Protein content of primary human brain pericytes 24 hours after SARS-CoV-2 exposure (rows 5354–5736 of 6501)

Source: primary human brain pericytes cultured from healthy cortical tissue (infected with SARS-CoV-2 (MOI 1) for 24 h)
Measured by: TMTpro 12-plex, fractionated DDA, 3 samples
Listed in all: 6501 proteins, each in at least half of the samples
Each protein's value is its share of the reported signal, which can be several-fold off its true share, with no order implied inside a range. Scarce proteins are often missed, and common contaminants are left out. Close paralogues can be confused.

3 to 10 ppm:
Symbol,Description
ABAT,"4-aminobutyrate aminotransferase, mitochondrial"
ABHD6,Monoacylglycerol lipase ABHD6
ABL1,Tyrosine-protein kinase ABL1
ACAD10,Acyl-CoA dehydrogenase family member 10
ACTBL2,Beta-actin-like protein 2
ACTR5,Actin-related protein 5
ACTR8,Actin-related protein 8
ADGRL2,Adhesion G protein-coupled receptor L2
AFAP1L1,Actin filament-associated protein 1-like 1
AFTPH,Aftiphilin
AGAP3,"Arf-GAP with GTPase, ANK repeat and PH domain-containing protein 3"
AHR,Aryl hydrocarbon receptor
ALDH1A2,Retinal dehydrogenase 2
ALDH5A1,"Succinate-semialdehyde dehydrogenase, mitochondrial"
ALG3,"Dol-P-Man:Man(5)GlcNAc(2)-PP-Dol alpha-1,3-mannosyltransferase"
AMFR,E3 ubiquitin-protein ligase AMFR
ANAPC4,Anaphase-promoting complex subunit 4
ANKRD13A,Ankyrin repeat domain-containing protein 13A
ANKRD50,Ankyrin repeat domain-containing protein 50
ANKRD52,Serine/threonine-protein phosphatase 6 regulatory ankyrin repeat subunit C
AP1G2,AP-1 complex subunit gamma-like 2
APLF,Aprataxin and PNK-like factor
APOBEC3C,DNA dC->dU-editing enzyme APOBEC-3C
APOL1,Apolipoprotein L1
ARAP3,"Arf-GAP with Rho-GAP domain, ANK repeat and PH domain-containing protein 3"
ARHGEF11,Rho guanine nucleotide exchange factor 11
ARIH2,E3 ubiquitin-protein ligase ARIH2
ARL15,ADP-ribosylation factor-like protein 15
ASF1B,Histone chaperone ASF1B
ATG2A,Autophagy-related protein 2 homolog A
ATG2B,Autophagy-related protein 2 homolog B
ATN1,Atrophin-1
ATP9B,Probable phospholipid-transporting ATPase IIB
B3GALT6,"Beta-1,3-galactosyltransferase 6"
B3GLCT,"Beta-1,3-glucosyltransferase"
B4GALT4,"Beta-1,4-galactosyltransferase 4"
B4GALT7,"Beta-1,4-galactosyltransferase 7"
BACH1,Transcription regulator protein BACH1
BAG1,BAG family molecular chaperone regulator 1
BCAR3,Breast cancer anti-estrogen resistance protein 3
BCL7B,B-cell CLL/lymphoma 7 protein family member B
BIRC2,Baculoviral IAP repeat-containing protein 2
BLOC1S6,Biogenesis of lysosome-related organelles complex 1 subunit 6
BMP2K,BMP-2-inducible protein kinase
BNC2,Zinc finger protein basonuclin-2
BRD9,Bromodomain-containing protein 9
BRPF1,Peregrin
BSCL2,Seipin
C1S,Complement C1s subcomponent
C3orf38,Uncharacterized protein C3orf38
CA13,Carbonic anhydrase 13
CACUL1,CDK2-associated and cullin domain-containing protein 1
CBFB,Core-binding factor subunit beta
CBL,E3 ubiquitin-protein ligase CBL
CCDC102A,Coiled-coil domain-containing protein 102A
CCDC61,Centrosomal protein CCDC61
CCND1,G1/S-specific cyclin-D1
CD40,Tumor necrosis factor receptor superfamily member 5
CD99L2,CD99 antigen-like protein 2
CDC37L1,Hsp90 co-chaperone Cdc37-like 1
CDK16,Cyclin-dependent kinase 16
CENPE,Centromere-associated protein E
CEP112,Centrosomal protein of 112 kDa
CEP350,Centrosome-associated protein 350
CEP43,Centrosomal protein 43
CEP44,Centrosomal protein of 44 kDa
CERCAM,Inactive glycosyltransferase 25 family member 3
CERS6,Ceramide synthase 6
CES2,Cocaine esterase
CHST14,Carbohydrate sulfotransferase 14
CKMT1A,"Creatine kinase U-type, mitochondrial"
CLASRP,CLK4-associating serine/arginine rich protein
CLEC16A,Protein CLEC16A
CNOT11,CCR4-NOT transcription complex subunit 11
CNTRL,Centriolin
COA1,Cytochrome c oxidase assembly factor 1 homolog
COQ7,"NADPH-dependent 3-demethoxyubiquinone 3-hydroxylase, mitochondrial"
CORO2A,Coronin-2A
CPEB4,Cytoplasmic polyadenylation element-binding protein 4
CREBBP,CREB-binding protein
CRTC3,CREB-regulated transcription coactivator 3
CTNNA2,Catenin alpha-2
CUL7,Cullin-7
CUX2,Homeobox protein cut-like 2
DAGLB,Diacylglycerol lipase-beta
DCAF13,DDB1- and CUL4-associated factor 13
DDX28,Probable ATP-dependent RNA helicase DDX28
DDX49,Probable ATP-dependent RNA helicase DDX49
DHX8,ATP-dependent RNA helicase DHX8
DIXDC1,Dixin
DNAJC25,DnaJ homolog subfamily C member 25
DNLZ,DNL-type zinc finger protein
DOCK8,Dedicator of cytokinesis protein 8
DOHH,Deoxyhypusine hydroxylase
DOLK,Dolichol kinase
DSN1,Kinetochore-associated protein DSN1 homolog
DXO,Decapping and exoribonuclease protein
DYRK1A,Dual specificity tyrosine-phosphorylation-regulated kinase 1A
EBAG9,Receptor-binding cancer antigen expressed on SiSo cells
ELP4,Elongator complex protein 4
EML1,Echinoderm microtubule-associated protein-like 1
EPPK1,Epiplakin
ERCC6,DNA excision repair protein ERCC-6
ERCC6L,DNA excision repair protein ERCC-6-like
ETFRF1,Electron transfer flavoprotein regulatory factor 1
EXTL2,Exostosin-like 2
FAM161A,Protein FAM161A
FAM20C,Extracellular serine/threonine protein kinase FAM20C
FAM210A,Protein FAM210A
FAM234B,Protein FAM234B
FAM3A,Protein FAM3A
FARS2,"Phenylalanine--tRNA ligase, mitochondrial"
FASTKD1,"FAST kinase domain-containing protein 1, mitochondrial"
FBH1,F-box DNA helicase 1
FBXL19,F-box/LRR-repeat protein 19
FERMT1,Fermitin family homolog 1
FN3K,Fructosamine-3-kinase
GDAP2,Ganglioside-induced differentiation-associated protein 2
GGA2,ADP-ribosylation factor-binding protein GGA2
GHDC,GH3 domain-containing protein
GLRX2,"Glutaredoxin-2, mitochondrial"
GNA12,Guanine nucleotide-binding protein subunit alpha-12
GOLGA6L6,Golgin subfamily A member 6-like protein 6
GPR180,Integral membrane protein GPR180
GSTM4,Glutathione S-transferase Mu 4
GTF2H2,General transcription factor IIH subunit 2
GTPBP2,GTP-binding protein 2
HAUS1,HAUS augmin-like complex subunit 1
HAUS5,HAUS augmin-like complex subunit 5
HAUS8,HAUS augmin-like complex subunit 8
HEATR5A,HEAT repeat-containing protein 5A
HECTD3,E3 ubiquitin-protein ligase HECTD3
HOOK2,Protein Hook homolog 2
HPS6,BLOC-2 complex member HPS6
HPSE,Heparanase
HSP90AA2P,Heat shock protein HSP 90-alpha A2
HSP90AA5P,Putative heat shock protein HSP 90-alpha A5
HYCC1,Hyccin
IBTK,Inhibitor of Bruton tyrosine kinase
IFT140,Intraflagellar transport protein 140 homolog
IFT22,Intraflagellar transport protein 22 homolog
IFT25,Intraflagellar transport protein 25 homolog
INO80,Chromatin-remodeling ATPase INO80
INTS8,Integrator complex subunit 8
IQGAP3,Ras GTPase-activating-like protein IQGAP3
ITCH,E3 ubiquitin-protein ligase Itchy homolog
ITGB3,Integrin beta-3
JADE2,E3 ubiquitin-protein ligase Jade-2
JOSD2,Josephin-2
JPH3,Junctophilin-3
JUN,Transcription factor Jun
KAT8,Histone acetyltransferase KAT8
KCTD21,BTB/POZ domain-containing protein KCTD21
KDM4B,Lysine-specific demethylase 4B
KIAA0930,Uncharacterized protein KIAA0930
KIF15,Kinesin-like protein KIF15
KIF1C,Kinesin-like protein KIF1C
KIFAP3,Kinesin-associated protein 3
KLHL22,Kelch-like protein 22
KMT2E,Inactive histone-lysine N-methyltransferase 2E
KTI12,Protein KTI12 homolog
L1RE1,LINE-1 retrotransposable element ORF1 protein
LAPTM4A,Lysosomal-associated transmembrane protein 4A
LDB1,LIM domain-binding protein 1
LDLRAP1,Low density lipoprotein receptor adapter protein 1
LEPROT,Leptin receptor gene-related protein
LGALS7,Galectin-7
LGALS9,Galectin-9
LMTK2,Serine/threonine-protein kinase LMTK2
LPGAT1,Acyl-CoA:lysophosphatidylglycerol acyltransferase 1
LRCH1,Leucine-rich repeat and calponin homology domain-containing protein 1
LRRC8C,Volume-regulated anion channel subunit LRRC8C
LZTS2,Leucine zipper putative tumor suppressor 2
MAD2L1BP,MAD2L1-binding protein
MADD,MAP kinase-activating death domain protein
MAF1,Repressor of RNA polymerase III transcription MAF1 homolog
MANBA,Beta-mannosidase
MARK2,Serine/threonine-protein kinase MARK2
MAST4,Microtubule-associated serine/threonine-protein kinase 4
MASTL,Serine/threonine-protein kinase greatwall
MBD3,Methyl-CpG-binding domain protein 3
MED12,Mediator of RNA polymerase II transcription subunit 12
MED24,Mediator of RNA polymerase II transcription subunit 24
MED30,Mediator of RNA polymerase II transcription subunit 30
MEN1,Menin
METTL13,eEF1A lysine and N-terminal methyltransferase
MICAL2,[F-actin]-monooxygenase MICAL2
MINDY3,Ubiquitin carboxyl-terminal hydrolase MINDY-3
MKLN1,Muskelin
MON1B,Vacuolar fusion protein MON1 homolog B
MORC2,ATPase MORC2
MROH1,Maestro heat-like repeat-containing protein family member 1
MSANTD2,Myb/SANT-like DNA-binding domain-containing protein 2
MST1R,Macrophage-stimulating protein receptor
MT-CYB,Cytochrome b
MTA3,Metastasis-associated protein MTA3
MTARC2,Mitochondrial amidoxime reducing component 2
MTCL2,Microtubule cross-linking factor 2
MTM1,Myotubularin
MTMR12,Myotubularin-related protein 12
MTMR2,"Phosphatidylinositol-3,5-bisphosphate 3-phosphatase MTMR2"
MTMR3,"Phosphatidylinositol-3,5-bisphosphate 3-phosphatase MTMR3"
MYH11,Myosin-11
MYH2,Myosin-2
MYH7,Myosin-7
MYL1,"Myosin light chain 1/3, skeletal muscle isoform"
MYO1D,Unconventional myosin-Id
MYO1F,Unconventional myosin-If
NADK,NAD kinase
NAT1,Arylamine N-acetyltransferase 1
NBEAL1,Neurobeachin-like protein 1
NBR1,Next to BRCA1 gene 1 protein
NCAPH2,Condensin-2 complex subunit H2
NCOA2,Nuclear receptor coactivator 2
NCOA6,Nuclear receptor coactivator 6
NEDD4L,E3 ubiquitin-protein ligase NEDD4-like
NKIRAS2,NF-kappa-B inhibitor-interacting Ras-like protein 2
NOMO3,BOS complex subunit NOMO3
NOPCHAP1,NOP protein chaperone 1
NRBP2,Nuclear receptor-binding protein 2
NSMAF,Protein FAN
NSMCE4A,Non-structural maintenance of chromosomes element 4 homolog A
NUDT16L1,Tudor-interacting repair regulator protein
NVL,Nuclear valosin-containing protein-like
OCC1,Overexpressed in colon carcinoma 1 protein
OMA1,"Metalloendopeptidase OMA1, mitochondrial"
ORC3,Origin recognition complex subunit 3
OSGEPL1,"tRNA N6-adenosine threonylcarbamoyltransferase, mitochondrial"
PAK1,Serine/threonine-protein kinase PAK 1
PCBP3,Poly(rC)-binding protein 3
PCDHGB5,Protocadherin gamma-B5
PCIF1,mRNA (2'-O-methyladenosine-N(6)-)-methyltransferase
PCYOX1L,Prenylcysteine oxidase 1-like
PDK2,"[Pyruvate dehydrogenase (acetyl-transferring)] kinase isozyme 2, mitochondrial"
PDLIM2,PDZ and LIM domain protein 2
PDSS2,All trans-polyprenyl-diphosphate synthase PDSS2
PI4KB,Phosphatidylinositol 4-kinase beta
PIGN,GPI ethanolamine phosphate transferase 1
PIGU,GPI-anchor transamidase component PIGU
PIK3R2,Phosphatidylinositol 3-kinase regulatory subunit beta
PIKFYVE,1-phosphatidylinositol 3-phosphate 5-kinase
PJA2,E3 ubiquitin-protein ligase Praja-2
PLAT,Tissue-type plasminogen activator
PLEKHA6,Pleckstrin homology domain-containing family A member 6
PLXNB1,Plexin-B1
POLD3,DNA polymerase delta subunit 3
POLR2K,"DNA-directed RNA polymerases I, II, and III subunit RPABC4"
POP5,Ribonuclease P/MRP protein subunit POP5
PPFIA3,Liprin-alpha-3
PPM1L,Protein phosphatase 1L
PPTC7,Protein phosphatase PTC7 homolog
PRPF18,Pre-mRNA-splicing factor 18
PTPRS,Receptor-type tyrosine-protein phosphatase S
PUS10,tRNA pseudouridine synthase Pus10
QTRT1,Queuine tRNA-ribosyltransferase catalytic subunit 1
QTRT2,Queuine tRNA-ribosyltransferase accessory subunit 2
RAB11A,Ras-related protein Rab-11A
RAF1,RAF proto-oncogene serine/threonine-protein kinase
RANGRF,Ran guanine nucleotide release factor
RASSF1,Ras association domain-containing protein 1
RBM4B,RNA-binding protein 4B
RBMS3,"RNA-binding motif, single-stranded-interacting protein 3"
RCOR1,REST corepressor 1
RECK,Reversion-inducing cysteine-rich protein with Kazal motifs
REL,Proto-oncogene c-Rel
RHBDD1,Rhomboid-related protein 4
RHBDF2,Inactive rhomboid protein 2
RIC8B,Chaperone Ric-8B
RIOK1,Serine/threonine-protein kinase RIO1
RIPK2,Receptor-interacting serine/threonine-protein kinase 2
RIPOR1,Rho family-interacting cell polarization regulator 1
RPF1,Ribosome production factor 1
RPIA,Ribose-5-phosphate isomerase
RPUSD2,Pseudouridylate synthase RPUSD2
RREB1,Ras-responsive element-binding protein 1
RSBN1L,Lysine-specific demethylase RSBN1L
RXRB,Retinoic acid receptor RXR-beta
RYR3,Ryanodine receptor 3
SAP30,Histone deacetylase complex subunit SAP30
SCRN3,Secernin-3
SDC2,Syndecan-2
SETX,Probable helicase senataxin
SGCE,Epsilon-sarcoglycan
SIN3B,Paired amphipathic helix protein Sin3b
SIPA1,Signal-induced proliferation-associated protein 1
SLC30A5,Proton-coupled zinc antiporter SLC30A5
SLC35A1,CMP-sialic acid transporter
SLC35E1,Solute carrier family 35 member E1
SLC5A6,Sodium-dependent multivitamin transporter
SLC7A5,Large neutral amino acids transporter small subunit 1
SLFN11,Schlafen family member 11
SLU7,Pre-mRNA-splicing factor SLU7
SMAD2,Mothers against decapentaplegic homolog 2
SMAD3,Mothers against decapentaplegic homolog 3
SMG5,Nonsense-mediated mRNA decay factor SMG5
SMG8,Nonsense-mediated mRNA decay factor SMG8
SMTN,Smoothelin
SP140L,Nuclear body protein SP140-like protein
SPICE1,Spindle and centriole-associated protein 1
SPTBN5,"Spectrin beta chain, non-erythrocytic 5"
SPTY2D1,Protein SPT2 homolog
SRCAP,Helicase SRCAP
SRR,Serine racemase
STAT5B,Signal transducer and activator of transcription 5B
STAU2,Double-stranded RNA-binding protein Staufen homolog 2
STEAP4,Metalloreductase STEAP4
STK26,Serine/threonine-protein kinase 26
STS,Steryl-sulfatase
SUCO,SUN domain-containing ossification factor
TAMM41,"Phosphatidate cytidylyltransferase, mitochondrial"
TAOK2,Serine/threonine-protein kinase TAO2
TARBP2,RISC-loading complex subunit TARBP2
TARS3,"Threonine--tRNA ligase 2, cytoplasmic"
TBC1D1,TBC1 domain family member 1
TCF12,Transcription factor 12
TCF20,Transcription factor 20
TDP1,Tyrosyl-DNA phosphodiesterase 1
TECPR2,Tectonin beta-propeller repeat-containing protein 2
TFCP2,Alpha-globin transcription factor CP2
TFPT,TCF3 fusion partner
THG1L,Probable tRNA(His) guanylyltransferase
TLK2,Serine/threonine-protein kinase tousled-like 2
TMED8,Protein TMED8
TMEM100,Transmembrane protein 100
TMEM161B,Transmembrane protein 161B
TMEM164,Transmembrane protein 164
TMEM184C,Transmembrane protein 184C
TMEM209,Transmembrane protein 209
TMEM222,Transmembrane protein 222
TMEM68,DGAT1/2-independent enzyme synthesizing storage lipids
TMOD2,Tropomodulin-2
TMUB2,Transmembrane and ubiquitin-like domain-containing protein 2
TNFAIP6,Tumor necrosis factor-inducible gene 6 protein
TRAPPC2L,Trafficking protein particle complex subunit 2-like protein
TRIM14,Tripartite motif-containing protein 14
TRIM24,Transcription intermediary factor 1-alpha
TRIP13,Pachytene checkpoint protein 2 homolog
TRMT10A,tRNA methyltransferase 10 homolog A
TRMT11,tRNA (guanine(10)-N(2))-methyltransferase TRMT11
TSC22D2,TSC22 domain family protein 2
TSKU,Tsukushi
TSPAN13,Tetraspanin-13
TTC27,Tetratricopeptide repeat protein 27
TTI1,TELO2-interacting protein 1 homolog
TUBA8,Tubulin alpha-8 chain
TUBAL3,Tubulin alpha chain-like 3
TUBGCP4,Gamma-tubulin complex component 4
TXLNB,Beta-taxilin
UBE2B,Ubiquitin-conjugating enzyme E2 B
UBL7,Ubiquitin-like protein 7
UBR2,E3 ubiquitin-protein ligase UBR2
UPRT,Uracil phosphoribosyltransferase homolog
USP20,Ubiquitin carboxyl-terminal hydrolase 20
USP22,Ubiquitin carboxyl-terminal hydrolase 22
USP32,Ubiquitin carboxyl-terminal hydrolase 32
USP36,Ubiquitin carboxyl-terminal hydrolase 36
UST,Uronyl 2-sulfotransferase
UTP14C,U3 small nucleolar RNA-associated protein 14 homolog C
UXT,Protein UXT
VARS2,"Valine--tRNA ligase, mitochondrial"
VMA22,Vacuolar ATPase assembly protein VMA22
WDR47,WD repeat-containing protein 47
WDR53,WD repeat-containing protein 53
WDR54,WD repeat-containing protein 54
WDR83,WD repeat domain-containing protein 83
WIPI1,WD repeat domain phosphoinositide-interacting protein 1
WNT5A,Protein Wnt-5a
XPO6,Exportin-6
XXYLT1,Xyloside xylosyltransferase 1
YIPF2,Protein YIPF2
ZBTB16,Zinc finger and BTB domain-containing protein 16
ZBTB7A,Zinc finger and BTB domain-containing protein 7A
ZC3H12C,Probable ribonuclease ZC3H12C
ZER1,Protein zer-1 homolog
ZFYVE21,Zinc finger FYVE domain-containing protein 21
ZKSCAN1,Zinc finger protein with KRAB and SCAN domains 1
ZKSCAN8,Zinc finger protein with KRAB and SCAN domains 8
ZMYM3,Zinc finger MYM-type protein 3
ZNF358,Zinc finger protein 358
ZNF384,Zinc finger protein 384
ZNF609,Zinc finger protein 609
ZNF800,Zinc finger protein 800
ZNF845,Zinc finger protein 845